**VTN (Vitronectin), Macaca mulatta**

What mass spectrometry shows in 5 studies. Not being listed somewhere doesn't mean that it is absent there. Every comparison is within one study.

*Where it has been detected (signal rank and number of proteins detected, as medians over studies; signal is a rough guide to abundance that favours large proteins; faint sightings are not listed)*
aortic arch — #180 of 4800 (1 study)
carotid artery — #190 of 4500 (1 study)
cerebrospinal fluid — #82 of 750 (1 study)
ovary — #300 of 4400 (1 study)
femoral vein — #300 of 3300 (1 study)
aqueous humor — #76 of 170 (1 study)
lung — #730 of 6200 (1 study)
liver — #650 of 4900 (1 study)
thyroid gland — #750 of 5000 (1 study)
femoral artery — #660 of 3500 (1 study)
cecum — #960 of 6500 (1 study)
uterus — #830 of 4800 (1 study)
ileocecum — #980 of 5300 (1 study)
heart — #790 of 3300 (1 study)
seminal plasma — #570 of 1600 (1 study)
duodenum — #1100 of 5900 (1 study)
stomach — #1300 of 6600 (1 study)
spleen — #1300 of 6400 (1 study)
kidney — #1200 of 5900 (1 study)
fallopian tube — #1400 of 6400 (1 study)
pancreas — #1600 of 5300 (1 study)
thymus — #3300 of 6800 (1 study)

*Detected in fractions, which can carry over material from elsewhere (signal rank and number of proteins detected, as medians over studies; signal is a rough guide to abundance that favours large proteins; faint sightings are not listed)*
amniotic fluid, depleted of abundant proteins — #180 of 1300 (1 study)

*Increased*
elderly (23-27 years) vs juvenile (3 years) — aortic arch of female rhesus macaques — 26× (n=4)
elderly (23-27 years) vs young adult (7-8 years) — aortic arch of female rhesus macaques — 9.2× (n=4)
rejection ongoing vs surviving non-rejected graft — aqueous humor of rhesus macaques with porcine corneal xenografts — 2.9× (n=5)
graft rejection vs surviving non-rejected graft — aqueous humor of rhesus macaques with porcine corneal xenografts — 3× (n=5)
elderly (23-27 years) vs juvenile (3 years) — kidney of female rhesus macaques — 3.6× (n=4)
elderly (23-27 years) vs juvenile (3 years) — lung of female rhesus macaques — 2.3× (n=4)
elderly (23-27 years) vs young adult (7-8 years) — lung of female rhesus macaques — 2.3× (n=4)
elderly (23-27 years) vs juvenile (3 years) — ovary of female rhesus macaques — 3.5× (n=4)

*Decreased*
gestation day 110 vs day 85 — albumin-depleted amniotic fluid from pregnant rhesus macaques — 1.7× (n=7)
gestation day 135 vs day 85 — albumin-depleted amniotic fluid from pregnant rhesus macaques — 1.9× (n=7)